Protein content of human U87 glioblastoma cells grown as 3D spheroids (DMSO vehicle) (1 to 280 of 2526)

U87 MG human glioblastoma cells were seeded into ultra-low-attachment microcavity plates, where they aggregate into multicellular spheroids that better mimic the architecture of a tumour than flat culture. After spheroid formation, the cultures were kept for 72 hours in serum-free medium containing only DMSO, the vehicle for temozolomide, and whole spheroids were then lysed.

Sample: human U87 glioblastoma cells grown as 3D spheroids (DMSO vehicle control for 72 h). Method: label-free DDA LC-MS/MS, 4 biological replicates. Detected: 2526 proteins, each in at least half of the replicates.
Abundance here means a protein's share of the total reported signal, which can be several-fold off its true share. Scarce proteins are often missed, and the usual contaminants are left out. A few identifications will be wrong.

H3-3A (Histone H3.3): 95000 ppm; H4C1 (Histone H4): 59000 ppm; VIM (Vimentin): 59000 ppm; H2AC18 (Histone H2A type 2-A): 31000 ppm; H2BC18 (Histone H2B type 2-F): 24000 ppm; ANXA2 (Annexin A2): 22000 ppm; ACTB (Actin, cytoplasmic 1): 19000 ppm; LMNA (Prelamin-A/C): 16000 ppm; HSP90AB1 (Heat shock protein HSP 90-beta): 16000 ppm; GAPDH (Glyceraldehyde-3-phosphate dehydrogenase): 12000 ppm; S100A6 (Protein S100-A6): 9800 ppm; RPL15 (Large ribosomal subunit protein eL15): 9700 ppm; FKBP11 (Peptidyl-prolyl cis-trans isomerase FKBP11): 8700 ppm; MYH9 (Myosin-9): 8300 ppm; LDHA (L-lactate dehydrogenase A chain): 8300 ppm; ADSS2 (Adenylosuccinate synthetase isozyme 2): 7500 ppm; NCKAP1 (Nck-associated protein 1): 7300 ppm; RSL1D1 (Ribosomal L1 domain-containing protein 1): 6900 ppm; HSPA5 (Endoplasmic reticulum chaperone BiP): 6900 ppm; UBA7 (Ubiquitin-like modifier-activating enzyme 7): 6700 ppm; HSPA8 (Heat shock cognate 71 kDa protein): 6700 ppm; MSN (Moesin): 6300 ppm; HSP90AA1 (Heat shock protein HSP 90-alpha): 6000 ppm; RPL7 (Large ribosomal subunit protein uL30): 5800 ppm.
PKM (Pyruvate kinase PKM): 5800 ppm; RPS8 (Small ribosomal subunit protein eS8): 5700 ppm; PAFAH1B1 (Platelet-activating factor acetylhydrolase IB subunit beta): 5600 ppm; RPS9 (Small ribosomal subunit protein uS4): 5500 ppm; EEF2 (Elongation factor 2): 5200 ppm; CLTC (Clathrin heavy chain 1): 5200 ppm; PRKDC (DNA-dependent protein kinase catalytic subunit): 5000 ppm; HSP90B1 (Endoplasmin): 4800 ppm; LEMD2 (LEM domain-containing protein 2): 4600 ppm; DYNC1H1 (Cytoplasmic dynein 1 heavy chain 1): 4500 ppm; RPL6 (Large ribosomal subunit protein eL6): 4400 ppm; CAVIN1 (Caveolae-associated protein 1): 4300 ppm; LRP1 (Prolow-density lipoprotein receptor-related protein 1): 4300 ppm; GBE1 (1,4-alpha-glucan-branching enzyme): 4100 ppm; TKT (Transketolase): 3900 ppm; TUBA1B (Tubulin alpha-1B chain): 3700 ppm; RRP12 (RRP12-like protein): 3600 ppm; IQGAP1 (Ras GTPase-activating-like protein IQGAP1): 3500 ppm; EEF1A1 (Elongation factor 1-alpha 1): 3500 ppm; ACSS2 (Acetyl-coenzyme A synthetase, cytoplasmic): 3500 ppm; HK1 (Hexokinase-1): 3500 ppm; ATIC (Bifunctional purine biosynthesis protein ATIC): 3400 ppm; PLEC (Plectin): 3300 ppm; EEF1G (Elongation factor 1-gamma): 3300 ppm.
YWHAG (14-3-3 protein gamma): 3200 ppm; RPL19 (Large ribosomal subunit protein eL19): 3100 ppm; RPS4X (Small ribosomal subunit protein eS4, X isoform): 2900 ppm; RPL3 (Large ribosomal subunit protein uL3): 2800 ppm; ACLY (ATP-citrate synthase): 2800 ppm; GANAB (Neutral alpha-glucosidase AB): 2800 ppm; ACTN4 (Alpha-actinin-4): 2700 ppm; XRCC6 (X-ray repair cross-complementing protein 6): 2700 ppm; RPS6KA3 (Ribosomal protein S6 kinase alpha-3): 2700 ppm; TNC (Tenascin): 2700 ppm; SLC25A5 (ADP/ATP translocase 2): 2600 ppm; LDHB (L-lactate dehydrogenase B chain): 2500 ppm; RPL5 (Large ribosomal subunit protein uL18): 2500 ppm; AKR1B1 (Aldo-keto reductase family 1 member B1): 2400 ppm; EIF3B (Eukaryotic translation initiation factor 3 subunit B): 2400 ppm; FTH1 (Ferritin heavy chain): 2400 ppm; RPL13A (Large ribosomal subunit protein uL13): 2300 ppm; H2BC21 (Histone H2B type 2-E): 2200 ppm; RPL26 (Large ribosomal subunit protein uL24): 2100 ppm; COL6A3 (Collagen alpha-3(VI) chain): 2100 ppm; YWHAZ (14-3-3 protein zeta/delta): 2100 ppm; RPL30 (Large ribosomal subunit protein eL30): 2100 ppm; H2AC4 (Histone H2A type 1-B/E): 2000 ppm; ANXA5 (Annexin A5): 2000 ppm.
GPI (Glucose-6-phosphate isomerase): 2000 ppm; RPS5 (Small ribosomal subunit protein uS7): 2000 ppm; PGAM1 (Phosphoglycerate mutase 1): 2000 ppm; RPL18 (Large ribosomal subunit protein eL18): 1900 ppm; EIF4A1 (Eukaryotic initiation factor 4A-I): 1800 ppm; TM9SF4 (Transmembrane 9 superfamily member 4): 1800 ppm; FLNA (Filamin-A): 1700 ppm; SWAP70 (Switch-associated protein 70): 1700 ppm; RPN1 (Dolichyl-diphosphooligosaccharide--protein glycosyltransferase subunit 1): 1700 ppm; PSMD3 (26S proteasome non-ATPase regulatory subunit 3): 1700 ppm; IARS1 (Isoleucine--tRNA ligase, cytoplasmic): 1700 ppm; RPS13 (Small ribosomal subunit protein uS15): 1700 ppm; RPL4 (Large ribosomal subunit protein uL4): 1700 ppm; ASPH (Aspartyl/asparaginyl beta-hydroxylase): 1700 ppm; ANXA1 (Annexin A1): 1600 ppm; UQCRC2 (Cytochrome b-c1 complex subunit 2, mitochondrial): 1600 ppm; RAN (GTP-binding nuclear protein Ran): 1600 ppm; RPS7 (Small ribosomal subunit protein eS7): 1600 ppm; RPL32 (Large ribosomal subunit protein eL32): 1600 ppm; RPN2 (Dolichyl-diphosphooligosaccharide--protein glycosyltransferase subunit 2): 1600 ppm; H2AZ1 (Histone H2A.Z): 1600 ppm; TGFBI (Transforming growth factor-beta-induced protein ig-h3): 1500 ppm; HK2 (Hexokinase-2): 1500 ppm; SND1 (Staphylococcal nuclease domain-containing protein 1): 1500 ppm.
ENO1 (Alpha-enolase): 1500 ppm; TPM4 (Tropomyosin alpha-4 chain): 1500 ppm; SLC25A3 (Solute carrier family 25 member 3): 1500 ppm; RAB1A (Ras-related protein Rab-1A): 1500 ppm; PFKP (ATP-dependent 6-phosphofructokinase, platelet type): 1500 ppm; RPL7A (Large ribosomal subunit protein eL8): 1500 ppm; MAPK3 (Mitogen-activated protein kinase 3): 1500 ppm; PDIA4 (Protein disulfide-isomerase A4): 1400 ppm; CAPN2 (Calpain-2 catalytic subunit): 1400 ppm; PSMD11 (26S proteasome non-ATPase regulatory subunit 11): 1400 ppm; COPB2 (Coatomer subunit beta'): 1400 ppm; MGST1 (Microsomal glutathione S-transferase 1): 1400 ppm; ATP1A1 (Sodium/potassium-transporting ATPase subunit alpha-1): 1400 ppm; MYOF (Myoferlin): 1400 ppm; RPL18A (Large ribosomal subunit protein eL20): 1300 ppm; RPL34 (Large ribosomal subunit protein eL34): 1300 ppm; DHX9 (ATP-dependent RNA helicase A): 1300 ppm; PRPF8 (Pre-mRNA-processing-splicing factor 8): 1300 ppm; ACTBL2 (Beta-actin-like protein 2): 1300 ppm; SEC61A1 (Protein transport protein Sec61 subunit alpha isoform 1): 1300 ppm; NCEH1 (Neutral cholesterol ester hydrolase 1): 1300 ppm; COL6A1 (Collagen alpha-1(VI) chain): 1200 ppm; AMPD2 (AMP deaminase 2): 1200 ppm; RPS26 (Small ribosomal subunit protein eS26): 1200 ppm.
ACTR2 (Actin-related protein 2): 1200 ppm; YWHAE (14-3-3 protein epsilon): 1200 ppm; ACTN1 (Alpha-actinin-1): 1200 ppm; RPS6 (Small ribosomal subunit protein eS6): 1200 ppm; MAP1B (Microtubule-associated protein 1B): 1200 ppm; H1-5 (Histone H1.5): 1100 ppm; CANX (Calnexin): 1100 ppm; RPS2 (Small ribosomal subunit protein uS5): 1100 ppm; RPS27A (Ubiquitin-ribosomal protein eS31 fusion protein): 1100 ppm; ESYT1 (Extended synaptotagmin-1): 1100 ppm; MYO1C (Unconventional myosin-Ic): 1100 ppm; ATP6V1C1 (V-type proton ATPase subunit C 1): 1100 ppm; TMED10 (Transmembrane emp24 domain-containing protein 10): 1100 ppm; RPL35 (Large ribosomal subunit protein uL29): 1100 ppm; GSN (Gelsolin): 1100 ppm; CYP1B1 (Cytochrome P450 1B1): 1100 ppm; TUBB4B (Tubulin beta-4B chain): 1100 ppm; AHCY (Adenosylhomocysteinase): 1100 ppm; TBC1D9B (TBC1 domain family member 9B): 1100 ppm; CAPN1 (Calpain-1 catalytic subunit): 1100 ppm; SPTBN1 (Spectrin beta chain, non-erythrocytic 1): 1100 ppm; PFKL (ATP-dependent 6-phosphofructokinase, liver type): 1100 ppm; AP2M1 (AP-2 complex subunit mu): 1100 ppm; RPS11 (Small ribosomal subunit protein uS17): 1100 ppm.
EIF3E (Eukaryotic translation initiation factor 3 subunit E): 1100 ppm; RAB11A (Ras-related protein Rab-11A): 1100 ppm; RPL35A (Large ribosomal subunit protein eL33): 1000 ppm; SAFB (Scaffold attachment factor B1): 1000 ppm; VPS35 (Vacuolar protein sorting-associated protein 35): 1000 ppm; PLOD2 (Procollagen-lysine,2-oxoglutarate 5-dioxygenase 2): 1000 ppm; TMCO1 (Calcium load-activated calcium channel): 1000 ppm; NIBAN2 (Protein Niban 2): 1000 ppm; DHX15 (ATP-dependent RNA helicase DHX15): 1000 ppm; PAICS (Bifunctional phosphoribosylaminoimidazole carboxylase/phosphoribosylaminoimidazole succinocarboxamide synthetase): 1000 ppm; ANXA6 (Annexin A6): 1000 ppm; YWHAB (14-3-3 protein beta/alpha): 1000 ppm; ARPC1B (Actin-related protein 2/3 complex subunit 1B): 1000 ppm; KPNB1 (Importin subunit beta-1): 1000 ppm; RPS18 (Small ribosomal subunit protein uS13): 980 ppm; CHI3L1 (Chitinase-3-like protein 1): 980 ppm; VAT1 (Synaptic vesicle membrane protein VAT-1 homolog): 970 ppm; HADHB (Trifunctional enzyme subunit beta, mitochondrial): 950 ppm; ACSL4 (Long-chain-fatty-acid--CoA ligase 4): 950 ppm; NUP98 (Nuclear pore complex protein Nup98-Nup96): 940 ppm; RPS3A (Small ribosomal subunit protein eS1): 940 ppm; AGL (Glycogen debranching enzyme): 940 ppm; HNRNPU (Heterogeneous nuclear ribonucleoprotein U): 920 ppm; SET (Protein SET): 920 ppm.
HLA-C (HLA class I histocompatibility antigen, C alpha chain): 910 ppm; XRCC5 (X-ray repair cross-complementing protein 5): 910 ppm; NUP205 (Nuclear pore complex protein Nup205): 910 ppm; RPL22 (Large ribosomal subunit protein eL22): 910 ppm; FIS1 (Mitochondrial fission 1 protein): 900 ppm; RPS15A (Small ribosomal subunit protein uS8): 890 ppm; RRBP1 (Ribosome-binding protein 1): 890 ppm; LOXL2 (Lysyl oxidase homolog 2): 880 ppm; RAB5C (Ras-related protein Rab-5C): 870 ppm; TALDO1 (Transaldolase): 870 ppm; ARF3 (ADP-ribosylation factor 3): 860 ppm; LRRC59 (Leucine-rich repeat-containing protein 59): 850 ppm; HSPA1B (Heat shock 70 kDa protein 1B): 850 ppm; MACROH2A1 (Core histone macro-H2A.1): 850 ppm; CD44 (CD44 antigen): 840 ppm; RPL10 (Large ribosomal subunit protein uL16): 840 ppm; PAPSS2 (Bifunctional 3'-phosphoadenosine 5'-phosphosulfate synthase 2): 840 ppm; CYFIP1 (Cytoplasmic FMR1-interacting protein 1): 840 ppm; RPS16 (Small ribosomal subunit protein uS9): 840 ppm; EIF4A2 (Eukaryotic initiation factor 4A-II): 830 ppm; P4HB (Protein disulfide-isomerase): 820 ppm; SLC16A1 (Monocarboxylate transporter 1): 810 ppm; RPS24 (Small ribosomal subunit protein eS24): 800 ppm; SEC22B (Vesicle-trafficking protein SEC22b): 800 ppm.
PLOD1 (Procollagen-lysine,2-oxoglutarate 5-dioxygenase 1): 790 ppm; RPL23A (Large ribosomal subunit protein uL23): 780 ppm; RPL28 (Large ribosomal subunit protein eL28): 780 ppm; EZR (Ezrin): 770 ppm; PYGL (Glycogen phosphorylase, liver form): 760 ppm; ATP2B4 (Plasma membrane calcium-transporting ATPase 4): 760 ppm; LMAN1 (Protein ERGIC-53): 760 ppm; FASN (Fatty acid synthase): 760 ppm; NAMPT (Nicotinamide phosphoribosyltransferase): 750 ppm; NONO (Non-POU domain-containing octamer-binding protein): 750 ppm; TGM2 (Protein-glutamine gamma-glutamyltransferase 2): 740 ppm; GDI2 (Rab GDP dissociation inhibitor beta): 730 ppm; H3-4 (Histone H3.1t): 730 ppm; PRKACA (cAMP-dependent protein kinase catalytic subunit alpha): 720 ppm; STT3A (Dolichyl-diphosphooligosaccharide--protein glycosyltransferase subunit STT3A): 720 ppm; NPEPPS (Puromycin-sensitive aminopeptidase): 700 ppm; MOGS (Mannosyl-oligosaccharide glucosidase): 700 ppm; GARS1 (Glycine--tRNA ligase): 700 ppm; CLINT1 (Clathrin interactor 1): 690 ppm; RPL14 (Large ribosomal subunit protein eL14): 680 ppm; TSN (Translin): 680 ppm; STT3B (Dolichyl-diphosphooligosaccharide--protein glycosyltransferase subunit STT3B): 680 ppm; SSB (Lupus La protein): 680 ppm; ATP5F1A (ATP synthase F(1) complex subunit alpha, mitochondrial): 670 ppm.
RPL9 (Large ribosomal subunit protein uL6): 670 ppm; H1-2 (Histone H1.2): 670 ppm; DDOST (Dolichyl-diphosphooligosaccharide--protein glycosyltransferase 48 kDa subunit): 670 ppm; COPA (Coatomer subunit alpha): 660 ppm; CCT6A (T-complex protein 1 subunit zeta): 660 ppm; DDB1 (DNA damage-binding protein 1): 660 ppm; HUWE1 (E3 ubiquitin-protein ligase HUWE1): 640 ppm; CCT3 (T-complex protein 1 subunit gamma): 640 ppm; G6PD (Glucose-6-phosphate 1-dehydrogenase): 640 ppm; FLNC (Filamin-C): 640 ppm; IPO7 (Importin-7): 620 ppm; RAB10 (Ras-related protein Rab-10): 610 ppm; TECR (Very-long-chain enoyl-CoA reductase): 610 ppm; ARCN1 (Coatomer subunit delta): 610 ppm; RPS23 (Small ribosomal subunit protein uS12): 610 ppm; SF3A3 (Splicing factor 3A subunit 3): 600 ppm; DDX39A (ATP-dependent RNA helicase DDX39A): 600 ppm; AP2A1 (AP-2 complex subunit alpha-1): 600 ppm; RPL11 (Large ribosomal subunit protein uL5): 590 ppm; CSE1L (Exportin-2): 590 ppm; MARS1 (Methionine--tRNA ligase, cytoplasmic): 590 ppm; YWHAQ (14-3-3 protein theta): 590 ppm; TRA2B (Transformer-2 protein homolog beta): 590 ppm; RECQL (ATP-dependent DNA helicase Q1): 590 ppm.
PGD (6-phosphogluconate dehydrogenase, decarboxylating): 590 ppm; KYNU (Kynureninase): 590 ppm; MAGT1 (Dolichyl-diphosphooligosaccharide--protein glycosyltransferase subunit MAGT1): 580 ppm; NME2 (Nucleoside diphosphate kinase B): 580 ppm; MVP (Major vault protein): 570 ppm; TARS1 (Threonine--tRNA ligase 1, cytoplasmic): 570 ppm; PRKCA (Protein kinase C alpha type): 570 ppm; GET3 (ATPase GET3): 570 ppm; FN1 (Fibronectin): 570 ppm; ACAD9 (Complex I assembly factor ACAD9, mitochondrial): 570 ppm; HSD17B12 (Very-long-chain 3-oxoacyl-CoA reductase): 570 ppm; APRT (Adenine phosphoribosyltransferase): 570 ppm; DHRS7 (Dehydrogenase/reductase SDR family member 7): 550 ppm; IQSEC2 (IQ motif and SEC7 domain-containing protein 2): 540 ppm; SNRNP70 (U1 small nuclear ribonucleoprotein 70 kDa): 540 ppm; SEC23A (Protein transport protein Sec23A): 540 ppm; RPS3 (Small ribosomal subunit protein uS3): 540 ppm; PSMD2 (26S proteasome non-ATPase regulatory subunit 2): 540 ppm; NCBP1 (Nuclear cap-binding protein subunit 1): 540 ppm; ATP5F1B (ATP synthase F(1) complex subunit beta, mitochondrial): 520 ppm; EIF3A (Eukaryotic translation initiation factor 3 subunit A): 520 ppm; SCAMP1 (Secretory carrier-associated membrane protein 1): 520 ppm; BZW1 (eIF5-mimic protein 2): 510 ppm; GNAI2 (Guanine nucleotide-binding protein G(i) subunit alpha-2): 510 ppm.
SF3B1 (Splicing factor 3B subunit 1): 510 ppm; MBOAT7 (Membrane-bound acylglycerophosphatidylinositol O-acyltransferase MBOAT7): 510 ppm; GFPT2 (Glutamine--fructose-6-phosphate aminotransferase [isomerizing] 2): 500 ppm; RAB8A (Ras-related protein Rab-8A): 500 ppm; RAB1B (Ras-related protein Rab-1B): 500 ppm; IDH2 (Isocitrate dehydrogenase [NADP], mitochondrial): 500 ppm; TLN1 (Talin-1): 500 ppm; RTN4 (Reticulon-4): 500 ppm; EPHX1 (Epoxide hydrolase 1): 490 ppm; RPL10A (Large ribosomal subunit protein uL1): 490 ppm; SRPRA (Signal recognition particle receptor subunit alpha): 490 ppm; EIF5B (Eukaryotic translation initiation factor 5B): 490 ppm; PSMD1 (26S proteasome non-ATPase regulatory subunit 1): 490 ppm; MLEC (Malectin): 480 ppm; UQCRQ (Cytochrome b-c1 complex subunit 8): 480 ppm; LMNB2 (Lamin-B2): 480 ppm.

Histones H3.3, H4, H2A and H2B sit at the very top together with vimentin, annexin A2 and actin. Glycolytic enzymes including GAPDH, lactate dehydrogenase A and pyruvate kinase are prominent, as are ribosomal proteins and translation elongation factors.